Title: Cyp4a12b (Cytochrome P450 4A12B), Mus musculus

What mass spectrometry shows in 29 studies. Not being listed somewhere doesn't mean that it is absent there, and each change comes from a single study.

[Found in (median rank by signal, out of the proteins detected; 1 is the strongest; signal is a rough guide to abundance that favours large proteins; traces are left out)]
liver	rank 1700 of 5300 (26 studies, middle half 1300 to 2700)
hepatocytes	rank 2000 of 4700 (2 studies, 460 to 3600)
kidney	rank 3700 of 5900 (1 study)

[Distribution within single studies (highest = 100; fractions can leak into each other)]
liver 100, kidney 11, brain 9

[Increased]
liver of mice; Coasy ASO vs control ASO, both on CDAHFD: 2.2× (n=6)
ultrapure mitochondria isolated from liver of adult male C57BL/6N mice on a high-fat diet; IMT vs vehicle, both on a high-fat diet: 3× (n=3)

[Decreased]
mitochondria isolated from liver of adult C3H/HeJ mice; DEN-induced tumor vs saline-treated liver: 3.2× (n=8)
liver of C57BL/6N-background mice; Apc/Smad4 intestinal cancer cachexia vs wild-type littermates, males: 4.1× (n=2)
liver of BALB/c nude mice; SEKI melanoma xenograft cachexia vs tumour-free controls, males: 2× (n=2)
liver of mice; CDAHFD vs regular chow: 1.6× (n=6)
liver of mice; liver-specific Lonp1 knockout vs wild type: 4.6× (n=3)
liver of mice; high-fat diet vs low-fat diet: 2.7× (n=5)
liver of mice; high-fat diet vs normal chow diet: 4.2× (n=8)

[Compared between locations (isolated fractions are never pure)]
hepatocytes sorted by CD73 and E-cadherin from mouse liver; lobule layer 8 vs lobule layer 1: 12× lower (n=5)
Mus musculus; liver vs brain: 11× higher (n=2)